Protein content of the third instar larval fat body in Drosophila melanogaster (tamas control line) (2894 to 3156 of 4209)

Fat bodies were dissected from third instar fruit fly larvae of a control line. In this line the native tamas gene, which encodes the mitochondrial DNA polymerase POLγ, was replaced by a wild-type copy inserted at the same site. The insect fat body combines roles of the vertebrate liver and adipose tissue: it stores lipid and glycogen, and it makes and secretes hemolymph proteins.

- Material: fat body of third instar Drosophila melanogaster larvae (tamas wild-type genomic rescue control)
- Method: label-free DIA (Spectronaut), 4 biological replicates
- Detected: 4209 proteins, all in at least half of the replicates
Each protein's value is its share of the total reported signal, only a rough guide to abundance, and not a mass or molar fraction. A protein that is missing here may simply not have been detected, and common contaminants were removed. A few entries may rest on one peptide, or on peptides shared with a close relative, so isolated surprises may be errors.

orion (LD24308p) [Q9W3M4]: 8.1 ppm; spartin (Protein spartin) [Q9VN45]: 8.1 ppm; cg11777 (Peptidyl-prolyl cis-trans isomerase) [Q8MKJ6]: 8.1 ppm; cindr (CIN85 and CD2AP related, isoform G) [A0A0B4KHG1]: 8.1 ppm; Klp98A (Kinesin-like protein Klp98A) [Q9VB25]: 8.1 ppm; Syx4 (Syntaxin-4) [Q7KVY7]: 8.1 ppm; CG43427 (Uncharacterized protein CG43427) [Q0KIC3]: 8.1 ppm; Dmel\CG14483 (GEO10187p1) [Q4QPR8]: 8.1 ppm; Sesn (Sestrin homolog) [Q9W1K5]: 8 ppm; cg12288 (RRM domain-containing protein) [Q9VJG2]: 8 ppm; Dmel\CG17343 (Cell division cycle protein 26 homolog) [Q9I7M5]: 8 ppm; BcDNA:RH19933 (Uncharacterized protein, isoform K) [M9PC24]: 8 ppm; MESR6 (Misexpression suppressor of ras 6, isoform B) [M9PI97]: 8 ppm; btsz (Bitesize, isoform G) [Q59DX2]: 8 ppm; AP-1gamma (AP-1 complex subunit gamma) [Q86B59]: 8 ppm; Dmel\CG32564 (LD43171p) [Q8IR01]: 8 ppm; Bet5 (Trafficking protein particle complex subunit) [Q9VA95]: 8 ppm.
Hsp22 (Heat shock protein 22) [P02515]: 8 ppm; Rcd1 (Reduction in Cnn dots 1, isoform D) [A0A0B4KEP1]: 7.9 ppm; SCAP (Sterol regulatory element-binding protein cleavage-activating protein) [A1Z6J2]: 7.9 ppm; Saf-B (Scaffold attachment factor B, isoform B) [Q8IMV6]: 7.9 ppm; Dmel\CG18178 (GH03795p) [Q9VT38]: 7.9 ppm; Sip1 (GH04176p) [Q7K5M6]: 7.9 ppm; Dmel\CG9380 (Uncharacterized protein, isoform D) [Q8MLN4]: 7.9 ppm; Alg14 (ALG14, UDP-N-acetylglucosaminyltransferase subunit) [Q9VXU7]: 7.9 ppm; Fas3 (Fasciclin 3, isoform C) [Q8INX7]: 7.9 ppm; Shawn (Solute carrier family 25 protein Shawn) [Q9VWG0]: 7.9 ppm; Dmel\CG3308 (Deoxyribonuclease TATDN1) [Q9VDC1]: 7.9 ppm; CG15743 (Putative inositol monophosphatase 3) [Q9VYF2]: 7.8 ppm; smid (Smallminded protein) [P91638]: 7.8 ppm; Brat1 (Integrator complex assembly factor Brat1) [Q9VDE8]: 7.8 ppm; Dmel\CG5608 (Protein VAC14 homolog) [Q9VG59]: 7.8 ppm; CG5021 (Uncharacterized Golgi apparatus membrane protein-like protein CG5021) [Q8IQC1]: 7.8 ppm; Dmel\CG13126 (RE01590p) [Q9VL60]: 7.8 ppm.
Ufd4 (E3 ubiquitin-protein ligase Ufd4) [Q9VL06]: 7.8 ppm; Dmel\CG7011 (Endoplasmic reticulum-Golgi intermediate compartment protein 3) [Q9VUM3]: 7.7 ppm; CG14100 (rRNA methyltransferase 3, mitochondrial) [Q9VW14]: 7.7 ppm; mRpS25 (Small ribosomal subunit protein mS25) [Q9VY28]: 7.7 ppm; Trm1 (tRNA (guanine(26)-N(2))-dimethyltransferase) [Q9VK89]: 7.7 ppm; BcDNA:SD08776 (FI21255p1) [Q9W045]: 7.7 ppm; Zip102B (Zinc/iron regulated transporter-related protein 102B, isoform E) [Q9V4C6]: 7.7 ppm; Alp4 (Alkaline phosphatase 4) [Q24238]: 7.7 ppm; Tbc1d15-17 (TBC1 domain family member 15) [Q9VPL5]: 7.7 ppm; BEST:GH09055 (Zinc carboxypeptidase A 1) [Q7JVX3]: 7.7 ppm; SH3PX1 (Sorting nexin) [Q9NCC3]: 7.7 ppm; Vps36 (Vacuolar protein-sorting-associated protein 36) [Q9VU87]: 7.7 ppm; Slc45-1 (LP09277p) [Q9VSV1]: 7.7 ppm; A0A0B4KFR5 (Kinesin heavy chain 73, isoform E): 7.7 ppm; IMPPP (Immune-induced peptides) [Q8ML70]: 7.7 ppm; Nup133 (Nuclear pore complex protein Nup133) [Q9VCW3]: 7.7 ppm; Mcr (LD23292p) [Q9VLT3]: 7.6 ppm.
Rga (Regulator of gene activity) [Q94547]: 7.6 ppm; Tim10 (Mitochondrial import inner membrane translocase subunit Tim10) [Q9W2D6]: 7.6 ppm; Dmel\CG9304 (Uncharacterized protein, isoform A) [Q9W2B3]: 7.6 ppm; Heatr1 (HEAT repeat-containing protein 1 homolog) [Q9VM75]: 7.6 ppm; Uqcc1 (Ubiquinol-cytochrome c reductase complex assembly factor 1) [Q9VRZ7]: 7.5 ppm; Polr2H (DNA-directed RNA polymerases I, II, and III subunit RPABC3) [Q9VNZ3]: 7.5 ppm; Dmel\CG3803 (RE54691p) [Q9W1F5]: 7.5 ppm; Dmel\CG11961 (FXNA-like protease) [Q4U2G8]: 7.5 ppm; Mettl1 (tRNA (guanine-N(7)-)-methyltransferase) [O77263]: 7.5 ppm; Rabex-5 (Rabaptin-5-associated exchange factor for Rab5) [Q9W0H9]: 7.5 ppm; Sf3b1 (Splicing factor 3b subunit 1, isoform A) [Q9VPR5]: 7.5 ppm; Dmel\CG5853 (FI22810p1) [Q9VL61]: 7.5 ppm; Dmel\CG32249 (LP04239p) [Q8IRB2]: 7.5 ppm; Dmel\CG3520 (FI21439p1) [Q9W1Q5]: 7.5 ppm; l(3)76BDm (FI18195p1) [Q9VW22]: 7.5 ppm; CG10167 (ADP-ribose glycohydrolase OARD1) [Q9VP69]: 7.5 ppm; Cg17746 (protein-serine/threonine phosphatase) [Q9VZS1]: 7.5 ppm.
Dmel\CG17928 (Cytochrome b5-related protein) [Q9VJI1]: 7.5 ppm; Dmel\CG43346 (LD39232p2) [M9NEW0]: 7.4 ppm; Elp1 (Elongator complex protein 1) [Q9VGK7]: 7.4 ppm; Dmel\CG9667 (Uncharacterized protein, isoform B) [A0A0B4LGT9]: 7.4 ppm; Tsc1 (LD23779p) [Q9VCC9]: 7.4 ppm; sip3 (E3 ubiquitin-protein ligase HRD1) [Q95SP2]: 7.4 ppm; Ance-4 (Angiotensin-converting enzyme) [A0A0B4LEH6]: 7.4 ppm; Dmac2 (Distal membrane arm assembly component 2) [Q9VPC1]: 7.4 ppm; mRpS9 (Mitochondrial ribosomal protein S9) [Q8SXF0]: 7.4 ppm; betaGlu (Beta-glucuronidase) [Q9V9T9]: 7.4 ppm; goe (Protein gone early) [Q9XZ14]: 7.4 ppm; HDAC1 (Histone deacetylase HDAC1) [Q94517]: 7.4 ppm; d3635 (2',5'-phosphodiesterase 12) [Q8IP91]: 7.4 ppm; Setd3 (Actin-histidine N-methyltransferase) [Q9W3U1]: 7.4 ppm; BcDNA.LD23634 (BcDNA.LD23634) [Q9V3Y5]: 7.3 ppm; Dmel\CG2059 (sn-1-specific diacylglycerol lipase ABHD11) [Q9W3R8]: 7.3 ppm; Atg17 (Autophagy-related 17, isoform B) [Q7KTS2]: 7.3 ppm.
Dmel\CG3907 (GH07226p) [Q6IDE2]: 7.3 ppm; Dmel\CG5934 (GEO08385p1) [Q9VB51]: 7.3 ppm; wap (DDB1- and CUL4-associated factor 7) [Q9VR53]: 7.3 ppm; Dmel\CG3397 (GH17980p) [Q9VGF1]: 7.3 ppm; cm (Carmine, isoform A) [O76928]: 7.3 ppm; Dmel\CG5555 (BRCA1-associated protein) [A0A0B4KHR2]: 7.3 ppm; foi (Zinc transporter foi) [Q9VSL7]: 7.3 ppm; dnd (ADP-ribosylation factor-like protein 3) [Q9VD64]: 7.3 ppm; CG6712 (Probable ribosome production factor 1) [Q9VKB4]: 7.2 ppm; Nt5c (Uncharacterized protein, isoform C) [A1Z7V8]: 7.2 ppm; Polr2C (DNA-directed RNA polymerase II subunit RPB3) [O97183]: 7.2 ppm; Rab3GAP1 (Rab3 GTPase-activating protein catalytic subunit) [Q9VQ26]: 7.2 ppm; mRpS21 (Mitochondrial ribosomal protein S21, isoform A) [Q8I0J3]: 7.2 ppm; EbpIII (Ejaculatory bulb-specific protein 3) [Q9W1C9]: 7.2 ppm; Ggt-1 (Gamma-glutamyl transpeptidase, isoform A) [Q9VWT3]: 7.2 ppm; Mocs3 (Adenylyltransferase and sulfurtransferase MOCS3) [Q9VLJ8]: 7.2 ppm; BcDNA:GH19585 (GH19585p) [Q7JWR4]: 7.2 ppm.
Bap111 (Brahma associated protein 111kD) [Q9W384]: 7.2 ppm; dSpb1 (Putative rRNA methyltransferase) [Q9VXK5]: 7.2 ppm; Ucp4A (RH64870p) [Q9VX14]: 7.2 ppm; Polr2J (DNA-directed RNA polymerase II subunit RPB11) [Q9VJE4]: 7.2 ppm; Alsin2 (Putative RNA-binding protein Alsin2) [Q9VVI1]: 7.2 ppm; ProRS-m (Prolyl-tRNA synthetase) [Q9VZY9]: 7.1 ppm; spt4 (Transcription elongation factor SPT4) [Q9TVQ5]: 7.1 ppm; DS05899.7 (Uncharacterized protein, isoform B) [M9MSI4]: 7.1 ppm; Dmel\CG10338 (FI20169p1) [Q9VJ63]: 7.1 ppm; Dmel\CG16799 (lysozyme) [A1ZBX6]: 7.1 ppm; Mtx2 (LD33138p) [Q9VW58]: 7 ppm; Dmel\CG6686 (LD23187p) [Q95TU2]: 7 ppm; Dmel\CG2091 (m7GpppX diphosphatase) [Q9VNH5]: 7 ppm; CG1542 (Probable rRNA-processing protein EBP2 homolog) [Q9V9Z9]: 7 ppm; Pak (Serine/threonine-protein kinase Pak) [Q9VI13]: 7 ppm; mal (Molybdenum cofactor sulfurase) [Q9VRA2]: 7 ppm; Pi3K92E (PI-3 kinase) [P91634]: 7 ppm.
Tsr1 (Pre-rRNA-processing protein TSR1 homolog) [Q9VP47]: 7 ppm; sgl (UDP-glucose 6-dehydrogenase) [O02373]: 7 ppm; anon-EST:Posey262 (SD22308p) [Q9VZ66]: 7 ppm; bonsai (Small ribosomal subunit protein uS15m) [Q8WTC1]: 7 ppm; Rrp5 (rRNA biogenesis protein RRP5) [Q9VC94]: 7 ppm; Mlf (Myeloid leukemia factor) [Q9NKV0]: 6.9 ppm; Sbf (SET domain binding factor, isoform B) [Q7KSP6]: 6.9 ppm; BcDNA:RH08992 (RH08992p) [Q8SXX0]: 6.9 ppm; Dmel\CG10031 (BPTI/Kunitz inhibitor domain-containing protein) [Q9VQU0]: 6.9 ppm; Usp16-45 (Ubiquitin carboxyl-terminal hydrolase 16/45) [Q9W4C3]: 6.9 ppm; Pkn (Serine/threonine-protein kinase N) [A1Z7T0]: 6.9 ppm; alpha-Man-Ib (alpha-1,2-Mannosidase) [Q9VAP8]: 6.9 ppm; BcDNA:RE26528 (RE26528p) [Q8SWS3]: 6.9 ppm; mbc (Myoblast city, isoform B) [A0A0B4K7Q6]: 6.8 ppm; Mtr4 (RNA helicase) [Q9Y134]: 6.8 ppm; Srrm234 (Serine-arginine repetitive matrix 2/3/4, isoform F) [A8JNI2]: 6.8 ppm; Rrp6 (Exosome complex component 10 homolog) [Q9VFF3]: 6.8 ppm.
mTor (Serine/threonine-protein kinase mTor) [Q9VK45]: 6.8 ppm; Mon1 (Vacuolar fusion protein MON1 homolog) [Q9VR38]: 6.8 ppm; esn (Espinas, isoform C) [A0A0B4KED7]: 6.8 ppm; Sk2 (sphingosine kinase) [Q9VZW0]: 6.8 ppm; Dmel\CG6337 (RE20049p) [Q7JYA0]: 6.8 ppm; ND-51L1 (Complex I-51kD) [A1ZAW7]: 6.8 ppm; Lcp3 (Larval cuticle protein 3) [P07188]: 6.8 ppm; snf (U1 small nuclear ribonucleoprotein A) [P43332]: 6.8 ppm; Dmel\CG15111 (2-arachidonoylglycerol hydrolase ABHD12) [A1ZBH2]: 6.8 ppm; Dmel\CG12909 (CG12909 protein) [Q7K0D3]: 6.8 ppm; Hexo1 (Beta-N-acetylhexosaminidase) [Q0E8H9]: 6.8 ppm; l(2)k01209 (Uridine kinase) [A1ZAS3]: 6.8 ppm; Sirt2 (NAD-dependent protein deacetylase Sirt2) [Q9I7I7]: 6.7 ppm; Pym (Partner of Y14 and mago) [P82804]: 6.7 ppm; babo (Receptor protein serine/threonine kinase) [A1Z7L8]: 6.7 ppm; Dmel\CG5114 (Uncharacterized protein, isoform B) [M9NE98]: 6.7 ppm; Sirt4 (NAD-dependent protein deacylase Sirt4) [Q8IRR5]: 6.7 ppm.
Dmel\CG12848 (IP05433p) [Q9W114]: 6.7 ppm; x16 (Serine/arginine-rich splicing factor x16) [Q9V3V0]: 6.7 ppm; l(2)03659 (Probable multidrug resistance-associated protein lethal(2)03659) [P91660]: 6.7 ppm; Cyp4d8 (Cytochrome P450 4d8) [Q9VS79]: 6.7 ppm; Ibf1 (Insulator binding factor 1, isoform B) [A0A0B4LGV6]: 6.7 ppm; Helz (Helicase with zinc finger, isoform B) [Q9VUH9]: 6.7 ppm; AlaRS-m (Alanine--tRNA ligase, mitochondrial) [Q9VRJ1]: 6.7 ppm; CG2396 (FI03455p) [A1Z7K2]: 6.7 ppm; S2P (Endopeptidase S2P) [Q7JZ56]: 6.7 ppm; emp (Epithelial membrane protein, isoform E) [A0A0B4LGP3]: 6.7 ppm; Septin1 (Septin-1) [P42207]: 6.7 ppm; Atg18b (Autophagy-related 18b, isoform A) [Q9VIE1]: 6.7 ppm; CycY (Cyclin Y, isoform A) [Q9VKF0]: 6.7 ppm; CG-6428 (Asparaginase) [Q9W4N6]: 6.7 ppm; lace (serine C-palmitoyltransferase) [Q9V3F2]: 6.6 ppm; SPH93 (Phenoloxidase-activating factor 2) [Q9VJD7]: 6.6 ppm; Dmel\CG6983 (Adipose-secreted signaling protein) [Q9VSK4]: 6.6 ppm.
mRpL50 (39S ribosomal protein L50, mitochondrial) [Q9V3E3]: 6.6 ppm; Fitm2 (Acyl-coenzyme A diphosphatase FITM2) [Q9VRJ2]: 6.6 ppm; mon2 (Protein MON2 homolog) [Q9VLT1]: 6.6 ppm; Art8 (Arginine methyltransferase 8) [Q8SX32]: 6.6 ppm; Bdbt (Protein Bride of doubletime) [Q9VDE4]: 6.6 ppm; Psn (Presenilin homolog) [O02194]: 6.6 ppm; GlcAT-I (Galactosylgalactosylxylosylprotein 3-beta-glucuronosyltransferase I) [O97422]: 6.6 ppm; PIG-O (GPI ethanolamine phosphate transferase 3) [A1ZB84]: 6.5 ppm; aSMase (Sphingomyelin phosphodiesterase) [A0A0B4LGL2]: 6.5 ppm; Dmel\CG10418 (U6 snRNA-associated Sm-like protein LSm2) [Q9VTW6]: 6.5 ppm; l(2)gd1 (Coiled-coil and C2 domain-containing protein 1-like) [Q9VKJ9]: 6.5 ppm; mil (AT14585p) [Q9VAZ1]: 6.5 ppm; Dmel\CG10874 (Uncharacterized protein, isoform D) [M9PB06]: 6.5 ppm; Trm7-32 (tRNA (cytidine(32)-2'-O)-methyltransferase) [Q9VEP1]: 6.5 ppm; Ppcdc (Phosphopantothenoylcysteine decarboxylase) [Q8MKK3]: 6.5 ppm; sws (Neuropathy target esterase sws) [Q9U969]: 6.5 ppm; Ugt302C1 (GM04645p) [Q9VGT3]: 6.5 ppm.
Fst (Frost) [Q9VH99]: 6.5 ppm; bmm (Brummer, isoform B) [E1JI03]: 6.4 ppm; Dmel\CG14966 (RE68649p) [Q9VZT2]: 6.4 ppm; EP(2)2054 (RNA helicase) [A1Z9K0]: 6.4 ppm; Dmel\CG14544 (tRNA (adenine(58)-N(1))-methyltransferase catalytic subunit TRMT61A) [Q9VBH7]: 6.4 ppm; CHKov1 (CHK domain ov1) [Q107I8]: 6.4 ppm; Pi4KIIIalpha (Phosphatidylinositol 4-kinase III alpha, isoform D) [M9PDM4]: 6.4 ppm; Dmel\CG10333 (RNA helicase) [Q9VJ74]: 6.4 ppm; CG2691 (RRP12-like protein) [Q9VYA7]: 6.4 ppm; CG32787 (Oligopeptide transporter 1) [Q9W4P6]: 6.3 ppm; Vps25 (Vacuolar protein-sorting-associated protein 25) [Q7JXV9]: 6.3 ppm; Dph1 (2-(3-amino-3-carboxypropyl)histidine synthase subunit 1) [Q9VTM2]: 6.3 ppm; Cypl (Peptidyl-prolyl cis-trans isomerase) [Q9W0Q2]: 6.3 ppm; l(3)neo7 (U6 snRNA-associated Sm-like protein LSm8) [Q9W087]: 6.3 ppm; Ubr3 (E3 ubiquitin-protein ligase Ubr3) [Q9W3M3]: 6.3 ppm; Dmel\CG17327 (Aminoacyl-tRNA hydrolase) [Q9VG06]: 6.3 ppm; Mia40 (GEO12235p1) [Q9VAA6]: 6.3 ppm.
Usp39 (Ubiquitin carboxyl-terminal hydrolase 39) [Q9VWP1]: 6.3 ppm; AP-1sigma (AP complex subunit sigma) [B8A403]: 6.3 ppm; Vps53 (Vacuolar protein sorting-associated protein 53 homolog) [Q9VQY8]: 6.3 ppm; Septin2 (Septin-2) [P54359]: 6.3 ppm; Dmel\CG30091 (Peptidase S1 domain-containing protein) [A1ZA34]: 6.3 ppm; Jasper (JIL-1 anchoring and stabilizing protein, isoform A) [Q9VAA9]: 6.2 ppm; Dmel\CG8160 (RE23041p) [Q8SZ23]: 6.2 ppm; Mybbp1A (Myb-binding protein 1A) [Q9W5E4]: 6.2 ppm; Srp54 (LD29830p) [Q9VL71]: 6.2 ppm; vlc (RE52822p) [A1Z6H4]: 6.2 ppm; Dmel\CG4332 (Lipid scramblase CLPTM1L) [Q9VYG3]: 6.2 ppm; Dmel\CG7054 (GH14779p) [Q9VD02]: 6.2 ppm; Asph (Aspartyl beta-hydroxylase, isoform H) [A0A0B4K7C1]: 6.2 ppm; Rrp46 (FI06805p) [Q9VGZ2]: 6.2 ppm; brun (Protein brunelleschi) [Q9VIL0]: 6.2 ppm; Reps (RALBP1 associated Eps domain containing, isoform B) [M9NDL7]: 6.2 ppm; Dmel\CG6830 (RE03989p) [Q9VGJ8]: 6.2 ppm.
sno (Protein strawberry notch) [A8JUV0]: 6.2 ppm; Dmel\CG2931 (RNA-binding motif protein 42) [Q9VND7]: 6.2 ppm; Nup43 (Nucleoporin 43kD) [Q9VE85]: 6.1 ppm; Tbc1d22 (LD44506p) [Q95RC5]: 6.1 ppm; udt (LD32918p) [Q9VCI4]: 6.1 ppm; Cen (Centrocortin, isoform A) [Q9VIK6]: 6.1 ppm; GstE6 (Glutathione S transferase E6) [A1ZB71]: 6.1 ppm; mbo (Nuclear pore complex protein Nup88) [Q9GYU8]: 6.1 ppm; mthl3 (Probable G-protein coupled receptor Mth-like 3) [Q9V818]: 6.1 ppm; mRpS7 (Small ribosomal subunit protein uS7m) [Q9VKX4]: 6.1 ppm; chico (Insulin receptor substrate 1) [Q9XTN2]: 6.1 ppm; HUWE1 (HECT-type E3 ubiquitin transferase) [Q9VXR3]: 6.1 ppm; BcDNA:AT13539 (AT13539p) [Q9VPP7]: 6.1 ppm; Pak3 (Non-specific serine/threonine protein kinase) [A0A0B4KGS4]: 6.1 ppm; Polr2E (RPB5 homolog) [Q7JZF5]: 6.1 ppm; Dmel\CG33301 (Uncharacterized protein, isoform A) [Q9VL46]: 6.1 ppm; CG5518 (Uncharacterized protein, isoform C) [A0A0B4K7L8]: 6.1 ppm.
tweek (Tweek, isoform H) [M9MRK7]: 6.1 ppm; hyd (E3 ubiquitin-protein ligase hyd) [P51592]: 6.1 ppm; Spt5 (Transcription elongation factor SPT5) [Q9V460]: 6.1 ppm; Dmel\CG5613 (Mannosyl-glycoprotein endo-beta-N-acetylglucosaminidase) [Q86B46]: 6.1 ppm; Phax (Phosphorylated adapter RNA export protein) [A1Z7P3]: 6.1 ppm; RabGGTb (Geranylgeranyl transferase type-2 subunit beta) [Q9XZ68]: 6 ppm; Dmel\CG5381 (Uncharacterized protein, isoform A) [Q9VKZ6]: 6 ppm; Dmel\CG14435 (E3 ubiquitin-protein ligase ZNRF1) [Q9W3V3]: 6 ppm; Snr1 (GH08712p) [Q24090]: 6 ppm; morgue (E2 ubiquitin-conjugating enzyme) [Q9Y165]: 6 ppm; CG14261 (Uncharacterized protein, isoform G) [A0A0B4LHR8]: 6 ppm; anon-EST:fe2G11 (Doctor no, isoform H) [A0A0B4KGY1]: 6 ppm; SLC22A (RE69557p) [Q9VNX2]: 6 ppm; Cyt-c-d (Cytochrome c-1) [P04657]: 6 ppm; Ugt35C1 (UDP-glucuronosyltransferase) [Q9VGT8]: 6 ppm; ebi (F-box-like/WD repeat-containing protein ebi) [Q95RJ9]: 5.9 ppm; PRAS40 (LOBE) [Q7JXA2]: 5.9 ppm.
Dmel\CG16812 (LD36945p) [Q9VK18]: 5.9 ppm; Dpy-30L1 (Protein dpy-30 homolog) [Q9VKQ9]: 5.9 ppm; Tsp42El (Tetraspanin) [Q7K527]: 5.9 ppm; Myo31DF (Unconventional myosin ID) [Q23978]: 5.9 ppm; cpt [Q8T0S3]: 5.9 ppm; l(1)G0020 (RNA cytidine acetyltransferase) [Q9W3C1]: 5.9 ppm; nuf (Nuclear fallout, isoform J) [M9ND89]: 5.9 ppm; Dmel\CG7685 (Uncharacterized protein, isoform B) [A0A0B4KHC7]: 5.9 ppm.